Tb927.8.6110 (3-hydroxy-3-methylglutaryl-CoA synthase, putative) in Trypanosoma brucei

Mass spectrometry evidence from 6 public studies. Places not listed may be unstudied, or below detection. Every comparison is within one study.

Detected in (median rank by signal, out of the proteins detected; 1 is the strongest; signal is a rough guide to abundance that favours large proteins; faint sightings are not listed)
  cultured cells  rank 130 of 3700 (4 studies, 40 to 380)
  bloodstream form  rank 260 of 3900 (1 study)

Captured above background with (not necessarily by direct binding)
  anti-GFP pull-downs from cryomilled Trypanosoma brucei cells | TbVPS23 pull-down vs untagged control pull-down | 2.3-fold (n=2)